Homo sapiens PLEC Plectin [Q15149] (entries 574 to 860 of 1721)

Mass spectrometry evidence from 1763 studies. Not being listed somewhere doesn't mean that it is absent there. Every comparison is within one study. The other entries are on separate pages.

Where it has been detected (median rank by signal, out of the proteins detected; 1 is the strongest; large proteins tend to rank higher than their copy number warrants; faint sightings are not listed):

myotubes [#180 of 2500 (3 studies, 60 to 360)]
outer foreskin [#87 of 600 (1 study)]
anterior lens capsule [#260 of 5500 (1 study)]
pancreatic islets [#240 of 4700 (3 studies, 11 to 530)]
cerebral cortex [#270 of 5500 (5 studies, 41 to 310)]
SNU-475 cells [#120 of 1000 (1 study)]
epiretinal membrane [#120 of 1200 (1 study)]
mature scar [#140 of 1400 (1 study)]
soleus muscle [#250 of 4700 (2 studies, 150 to 360)]
myoblasts [#190 of 2700 (2 studies, 8 to 380)]
intrahepatic cholangiocarcinoma cell lines [#190 of 2700 (1 study)]
midbrain organoids [#250 of 4400 (2 studies, 3 to 500)]
type 2 skeletal muscle fibers [#160 of 1900 (1 study)]
Purkinje cells [#220 of 3400 (1 study)]
neutrophils [#200 of 2900 (5 studies, 33 to 1100)]
menstrual blood-derived mesenchymal stem cells [#140 of 1300 (1 study)]
gastric tumor tissue immune cells [#160 of 1600 (1 study)]
SET-2 cells [#300 of 5900 (1 study)]
Hs68 cells [#130 of 1200 (1 study)]
olfactory mucosa [#230 of 3300 (1 study)]
IMR-90 cells [#340 of 7500 (1 study)]
T cells [#240 of 3700 (7 studies, 40 to 860)]
subcutaneous adipose tissue [#220 of 3100 (4 studies, 91 to 300)]
RT-112 cells [#210 of 2600 (2 studies, 1 to 420)]
ChiPS4 cells [#260 of 3900 (1 study)]
jejunal enteroids [#340 of 6700 (1 study)]
bile duct [#220 of 2800 (2 studies, 210 to 230)]
cerebral arteries [#87 of 430 (1 study)]
kidney organoids [#260 of 3800 (2 studies, 180 to 340)]
type 1 skeletal muscle fibers [#180 of 1900 (1 study)]
thyroid gland [#270 of 4000 (3 studies, 25 to 270)]
H1975 cells [#240 of 3000 (1 study)]
RD cells [#380 of 7700 (2 studies, 50 to 710)]
DAOY cells [#340 of 5900 (2 studies, 150 to 520)]
myocardium [#230 of 2800 (1 study)]
A431 cells [#350 of 6200 (4 studies, 28 to 720)]
ES-2 cells [#310 of 4800 (1 study)]
PLB-985 cells [#340 of 5900 (1 study)]
BT40 cells [#300 of 4600 (1 study)]
temporal cortex [#310 of 4800 (2 studies, 240 to 380)]
trophectoderm-like cells [#420 of 8600 (1 study)]
OCI cells [#240 of 2900 (1 study)]
HCC1937 cells [#290 of 4100 (1 study)]
liver [#310 of 4700 (21 studies, middle half 180 to 670)]
Huh7 cells [#380 of 6900 (13 studies, middle half 83 to 430)]
sensorimotor cortex [#260 of 3200 (1 study)]
LNCaP cells [#330 of 5000 (8 studies, middle half 87 to 630)]
substantia nigra [#260 of 3200 (4 studies, 26 to 580)]
peripheral nerve [#99 of 450 (1 study)]
spinal cord [#130 of 820 (1 study)]
Kasumi-1 cells [#330 of 5000 (2 studies, 89 to 580)]
3D intestinal model (Homo sapiens with Entamoeba histolytica) [#170 of 1200 (1 study)]
aortic valve [#290 of 3800 (1 study)]
OVCAR-3 cells [#410 of 7300 (3 studies, 280 to 590)]
cerebellum [#290 of 3700 (5 studies, 23 to 400)]
B cells [#260 of 2900 (3 studies, 4 to 740)]
skull bone marrow [#320 of 4300 (1 study)]
MO3.13 cells [#210 of 2000 (3 studies, 160 to 360)]
seminal vesicle [#210 of 1800 (1 study)]
SW1463 cells [#450 of 8600 (1 study)]
skin organoid epidermis [#410 of 7100 (1 study)]
melanoma tumor [#260 of 2700 (1 study)]
lymph node [#220 of 2000 (1 study)]
MIA PaCa-2 cells [#350 of 5000 (12 studies, middle half 76 to 580)]
MM.1S cells [#360 of 5400 (7 studies, 3 to 690)]
Expi293F cells [#290 of 3400 (1 study)]
SK-MEL-2 cells [#410 of 6600 (1 study)]
OVCAR-8 cells [#390 of 6000 (3 studies, 7 to 520)]
pancreatic stellate cells [#260 of 2600 (2 studies, 57 to 470)]
epidermis of skin equivalent [#310 of 3700 (1 study)]
brain capillary [#100 of 390 (1 study)]
HAP1 cells [#450 of 7000 (10 studies, middle half 50 to 600)]
brain parenchyma [#130 of 570 (1 study)]
AC16 cells [#430 of 6500 (2 studies, 290 to 570)]
thoracic aorta [#460 of 6800 (1 study)]
HepG2 cells [#430 of 6000 (20 studies, middle half 200 to 820)]
skull [#360 of 4200 (2 studies, 300 to 420)]
hair shaft [#120 of 440 (2 studies, 62 to 170)]
OV231 cells [#470 of 7200 (1 study)]
intestine [#270 of 2400 (2 studies, 110 to 430)]
143B cells [#380 of 4500 (1 study)]
CD8+ CAR-T cells [#450 of 6400 (1 study)]
iPSC-derived podocytes [#330 of 3400 (1 study)]
cultured breast cell line [#480 of 6900 (1 study)]
cultured adipocytes [#440 of 6000 (1 study)]
pancreatic cancer cell lines [#340 of 3500 (1 study)]
diffuse intrinsic pontine glioma cells [#330 of 3300 (1 study)]
bone marrow plasma cells [#400 of 4900 (2 studies, 7 to 800)]
melanoma [#490 of 7300 (3 studies, 15 to 1100)]
AML cells [#440 of 5800 (4 studies, 18 to 2500)]
anus [#290 of 2600 (1 study)]
NCI-H23 cells [#430 of 5400 (2 studies, 330 to 530)]
arterial media [#150 of 670 (1 study)]
occipital cortex [#360 of 3800 (1 study)]
kidney [#310 of 2700 (8 studies, middle half 99 to 370)]
lung adenocarcinoma cells [#440 of 5600 (3 studies, 400 to 690)]
rectal cancer [#370 of 4000 (1 study)]
HSB-2 cells [#340 of 3300 (1 study)]
leukocytes [#180 of 880 (1 study)]
THP-1 cells [#390 of 4400 (20 studies, middle half 110 to 1100)]
cardiac microtissue [#340 of 3300 (1 study)]
temporal lobe [#370 of 3800 (1 study)]
CHLA-266 cells [#310 of 2700 (1 study)]
retina [#380 of 4100 (2 studies, 75 to 690)]
HepaRG cells [#280 of 2200 (3 studies, 6 to 420)]
LS174T cells [#420 of 4700 (2 studies, 54 to 780)]
H9 embryonic stem cells [#410 of 4600 (1 study)]
chorionic villi [#170 of 770 (1 study)]
microglia [#520 of 7200 (1 study)]
parietal cortex [#370 of 3700 (1 study)]
pluripotent stem cells [#460 of 5600 (1 study)]
CaOV3 cells [#440 of 5000 (1 study)]
Merkel cell carcinoma xenograft tumor (Homo sapiens with Mus musculus) [#640 of 11000 (1 study)]
inner limiting membrane [#160 of 670 (1 study)]
trophoblast stem cells [#460 of 5200 (2 studies, 6 to 900)]
T24 cells [#350 of 3000 (3 studies, 130 to 700)]
exocrine pancreas [#490 of 5800 (2 studies, 480 to 490)]
PEO1 cells [#510 of 6300 (1 study)]
monocyte-derived mature dendritic cells (Homo sapiens with Human alphaherpesvirus 2) [#400 of 3900 (1 study)]
heart [#320 of 2400 (6 studies, 24 to 780)]
OV81.2 cells [#560 of 7200 (1 study)]
skin-derived mast cells [#420 of 4100 (1 study)]
LX-2 cells [#570 of 7300 (2 studies, 400 to 740)]
UT-7 cells [#520 of 5900 (1 study)]
HEK293 cells [#520 of 6000 (42 studies, middle half 360 to 1200)]
articular cartilage [#420 of 3800 (2 studies, 76 to 760)]
low-density neutrophils [#390 of 3200 (1 study)]
monocyte-derived mature dendritic cells [#430 of 3900 (1 study)]
carotid artery [#320 of 2200 (1 study)]
VL-17A cells [#540 of 6100 (1 study)]
pheochromocytoma cells [#420 of 3600 (1 study)]
ovary [#420 of 3600 (2 studies, 310 to 530)]
iPSC-derived cortical neurons [#520 of 5500 (2 studies, 180 to 860)]
3D intestinal model [#230 of 1100 (1 study)]
thrombus [#300 of 1800 (2 studies, 240 to 360)]
peritoneum [#130 of 320 (1 study)]
sonicate fluid [#310 of 1900 (2 studies, 36 to 590)]
placenta [#290 of 1600 (3 studies, 100 to 450)]
MDA-MB-436 cells [#290 of 1600 (1 study)]
HMEC-1 cells [#420 of 3300 (1 study)]
HK-2 cells [#500 of 4600 (2 studies, 430 to 570)]
tonsil [#440 of 3600 (2 studies, 420 to 450)]
IGROV1 cells [#530 of 5200 (1 study)]
NB4 cells [#510 of 4900 (2 studies, 170 to 860)]
mature monocyte-derived dendritic cells (Homo sapiens with human herpesvirus 2) [#460 of 3800 (1 study)]
blood neutrophils [#440 of 3500 (10 studies, middle half 190 to 500)]
prostate tumor xenograft [#290 of 1500 (1 study)]
SH-SY5Y cells [#630 of 7100 (15 studies, middle half 150 to 840)]
KG-1a cells [#580 of 6000 (1 study)]
Huh1 cells [#580 of 5900 (2 studies, 38 to 1100)]
HCC38 cells [#230 of 960 (1 study)]
sweat [#230 of 920 (2 studies, 220 to 240)]
left ventricle myocardium [#390 of 2700 (3 studies, 240 to 960)]
mature monocyte-derived dendritic cells [#470 of 3800 (1 study)]
HEL92.1.7 cells [#590 of 5800 (1 study)]
sperm [#500 of 4000 (5 studies, 190 to 3100)]
femoral artery [#470 of 3600 (1 study)]
outer annulus fibrosus [#300 of 1500 (1 study)]
lung microvascular endothelial cells [#530 of 4600 (1 study)]
Mast97 cells [#740 of 8700 (1 study)]
iPSC-derived cardiomyocytes [#540 of 4600 (8 studies, middle half 110 to 680)]
H460 cells [#550 of 4800 (2 studies, 440 to 650)]
gingival crevicular fluid (Homo sapiens with microbial community) [#390 of 2500 (1 study)]
lymphoma cell lines [#760 of 9100 (1 study)]
hESC-derived organoids [#670 of 7200 (1 study)]
endometrium [#510 of 4000 (1 study)]
induced hepatocytes [#630 of 5900 (1 study)]
jejunal enterocytes [#640 of 6200 (1 study)]
neuroepithelial stem cells [#470 of 3200 (1 study)]
chronic lymphocytic leukemia cells [#530 of 4000 (2 studies, 440 to 610)]
monocyte-derived mature dendritic cells (Homo sapiens with Human alphaherpesvirus 1) [#520 of 3900 (1 study)]
cerebellar white matter [#250 of 890 (1 study)]
KCNR cells [#780 of 8700 (1 study)]
NCI-H660 cells [#820 of 9500 (1 study)]
AMO-1 cells [#530 of 3900 (2 studies, 35 to 1000)]
skeletal muscle interstitial fluid [#170 of 380 (1 study)]
cardiac organoids [#530 of 3900 (1 study)]
NIH:OVCAR-3 cells [#600 of 4900 (1 study)]
brain organoids (Homo sapiens with Oropouche virus) [#620 of 5200 (1 study)]
tumor-associated macrophages [#590 of 4700 (2 studies, 44 to 1100)]
RPMI-8226 cells [#600 of 4900 (3 studies, 19 to 890)]
tear fluid and conjunctival cells [#290 of 1100 (1 study)]
temporal artery [#570 of 4200 (1 study)]
NCI-H2030 cells [#660 of 5600 (2 studies, 530 to 790)]
PL-21 cells [#670 of 5700 (1 study)]
PANC-1 and stellate cell co-culture [#410 of 2200 (1 study)]
right atrial appendage [#550 of 3900 (1 study)]
patient-derived glioblastoma cells [#560 of 4100 (1 study)]
T-REx-293 cells [#750 of 7100 (2 studies, 220 to 1300)]
brainstem organoids [#490 of 3000 (1 study)]
OVSAHO cells [#630 of 5000 (1 study)]
MV4-11 cells [#740 of 6700 (5 studies, 94 to 2200)]
mural thrombus [#380 of 1700 (1 study)]
KM12C cells [#750 of 6800 (1 study)]
HL-60 cells [#680 of 5500 (4 studies, 66 to 1700)]
MAST109 cells [#860 of 8700 (1 study)]
mature monocyte-derived dendritic cells (Homo sapiens with human herpesvirus 1) [#570 of 3800 (1 study)]
appendix [#420 of 2000 (1 study)]
ocular surface [#380 of 1600 (1 study)]
induced pluripotent stem cells [#790 of 7000 (20 studies, middle half 240 to 1100)]
primary hepatocytes [#710 of 5400 (2 studies, 230 to 1200)]
vertebra [#730 of 5700 (1 study)]
cerebellar cortex [#330 of 1100 (2 studies, 180 to 470)]
MOLM-13 cells [#680 of 4800 (4 studies, 75 to 2200)]
choroid plexus organoids [#770 of 6300 (1 study)]
intracranial artery [#200 of 420 (1 study)]
HMy2.C1R cells [#860 of 7700 (1 study)]
PeTa cells [#600 of 3700 (1 study)]
olfactory neuroepithelial cells [#530 of 2900 (1 study)]
OE19 cells [#570 of 3200 (1 study)]
SEM cells [#910 of 8100 (1 study)]
pancreatic β-like cell spheroids [#490 of 2400 (1 study)]
pelvis bone marrow [#760 of 5500 (1 study)]
iPSC-derived midbrain progenitor cells [#840 of 6700 (1 study)]
cerebral organoids [#760 of 5400 (9 studies, middle half 280 to 960)]
intervertebral disc (Homo sapiens with Mycobacterium tuberculosis) [#390 of 1400 (1 study)]
SK-MEL-239 cells [#720 of 4700 (1 study)]
hepatocyte spheroids [#600 of 3200 (3 studies, 180 to 600)]
OCI-AML3 cells [#690 of 4300 (3 studies, 76 to 2900)]
ME-1 cells [#800 of 5800 (1 study)]
K562 cells [#810 of 5800 (23 studies, middle half 320 to 1400)]
jejunal mucosa [#850 of 6400 (1 study)]
cardiac fibroblasts [#600 of 3200 (2 studies, 19 to 1200)]
occipital artery [#690 of 4200 (1 study)]
LP-1 cells [#970 of 8100 (1 study)]
NT2 cells [#850 of 6100 (2 studies, 490 to 1200)]
CCRF-CEM cells [#660 of 3600 (1 study)]
OPM-2 cells [#990 of 8100 (1 study)]
MDA-MB-415 cells [#710 of 4000 (1 study)]
cervix [#240 of 460 (1 study)]
abdominal aorta [#280 of 600 (1 study)]
bronchoalveolar lavage fluid [#480 of 1800 (5 studies, 180 to 580)]
vertebra bone marrow [#840 of 5400 (1 study)]
epithelial cells [#610 of 2900 (1 study)]
pelvis [#850 of 5400 (1 study)]
KM12SM cells [#950 of 6700 (1 study)]
sputum [#440 of 1400 (4 studies, 240 to 870)]
vagina (microbial community with Homo sapiens) [#270 of 520 (1 study)]
hTERT-BJ-5ta fibroblasts [#570 of 2300 (1 study)]
JeKo-1 cells [#920 of 5500 (1 study)]
22Rv1 cells [#890 of 5100 (7 studies, 17 to 1200)]
stool [#250 of 370 (1 study)]
cytotrophoblast progenitor cells [#700 of 2900 (1 study)]
T-ALL cells [#900 of 4800 (2 studies, 540 to 1300)]
iPSC-derived skeletal muscle cells [#450 of 1200 (1 study)]
lymphoblastoid cells [#790 of 3600 (2 studies, 130 to 1500)]
RS4;11 cells [#1000 of 5800 (1 study)]
cortical neurons [#620 of 2200 (1 study)]
bile [#620 of 2000 (2 studies, 560 to 680)]
saliva [#410 of 860 (2 studies, 340 to 480)]
cerebral thrombus [#320 of 530 (1 study)]
tear fluid [#790 of 3100 (4 studies, 190 to 1700)]
RD cells (Homo sapiens with Enterovirus A71) [#730 of 2600 (1 study)]
B-ALL cells [#610 of 1800 (1 study)]
blood [#850 of 3400 (1 study)]
iPSC-derived neurons [#1200 of 6800 (6 studies, 1100 to 1700)]
SK-N-BE(2) cells (Homo sapiens with Human alphaherpesvirus 3) [#1100 of 5600 (1 study)]
NT2-D1 cells [#1000 of 4800 (1 study)]
HCT-15 cells [#1200 of 5900 (2 studies, 370 to 1900)]
SU-DIPGXIII cells [#780 of 2600 (1 study)]
induced neurons [#1200 of 5900 (5 studies, 200 to 1900)]
duodenum [#560 of 1300 (2 studies, 420 to 710)]
MEG-01 cells [#1300 of 7300 (2 studies, 460 to 2200)]
tumor interstitial fluid [#750 of 2200 (1 study)]
Huh7 cells (Homo sapiens with Dengue virus) [#680 of 1800 (1 study)]
nasal secretions [#600 of 1400 (1 study)]
amniotic fluid cells [#670 of 1800 (3 studies, 170 to 690)]
dermal interstitial fluid [#580 of 1300 (1 study)]
urine [#800 of 2500 (2 studies, 160 to 1400)]
HEK293T cells [#1200 of 5400 (44 studies, middle half 570 to 2000)]
WaGa cells (Homo sapiens with Merkel cell polyomavirus) [#1100 of 4200 (1 study)]
Huh7 cells (Homo sapiens with Poliovirus) [#690 of 1800 (1 study)]
C3A cells [#960 of 3400 (1 study)]
leukemic stem/progenitor cells [#1500 of 7800 (1 study)]
MNT-1 cells [#1300 of 5800 (2 studies, 750 to 1800)]
nucleus pulposus [#490 of 830 (1 study)]
neural progenitor cells [#1300 of 5700 (5 studies, 47 to 2700)]
A2780 cells [#1500 of 7300 (3 studies, 1200 to 1600)]
Jurkat cells [#1400 of 6200 (17 studies, middle half 760 to 1900)]
drain fluid [#660 of 1500 (1 study)]
neural stem cells [#1600 of 8400 (2 studies, 1000 to 2100)]
neural retina [#490 of 810 (1 study)]
Huh7 cells (Homo sapiens with Zika virus) [#740 of 1800 (1 study)]
surgical drain fluid [#720 of 1700 (1 study)]
Huh7 xenograft tumor (Homo sapiens with Mus musculus) [#1200 of 4400 (1 study)]
blood serum [#650 of 1300 (1 study)]
LOUCY cells [#1100 of 3600 (1 study)]